BT_1908 – Lipoprotein, Bacteroides thetaiotaomicron [Q8A6H6]

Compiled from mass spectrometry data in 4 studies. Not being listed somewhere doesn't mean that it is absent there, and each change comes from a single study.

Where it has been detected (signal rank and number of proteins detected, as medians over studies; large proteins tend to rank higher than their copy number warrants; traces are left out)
- cultured cells — no. 740 of 2000 (3 studies, 460 to 890)
- cultured cells (Bacteroides thetaiotaomicron with Agathobacter rectalis) — no. 900 of 2000 (1 study)

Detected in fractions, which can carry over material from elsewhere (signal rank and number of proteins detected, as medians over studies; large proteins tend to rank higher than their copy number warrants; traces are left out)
- cultured cells, membranes — no. 410 of 3200 (1 study)

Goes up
- BT1221 (G6PDH) deletion vs wild type [whole cells of Bacteroides thetaiotaomicron VPI-5482]: 13-fold (n=6)
- rokA (glucokinase) deletion vs wild type [whole cells of Bacteroides thetaiotaomicron VPI-5482]: 12-fold (n=5)
- rokA deletion in ppGpp0 background vs ppGpp0 alone [whole cells of Bacteroides thetaiotaomicron VPI-5482]: 7-fold (n=6)

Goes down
- bamH deletion vs wild type [total membrane fraction of Bacteroides thetaiotaomicron VPI-5482 cultured anaerobically in rich medium]: 1.8-fold (n=3)
- ppGpp0 in rokA deletion vs rokA deletion alone [whole cells of Bacteroides thetaiotaomicron VPI-5482]: 1.7-fold (n=5)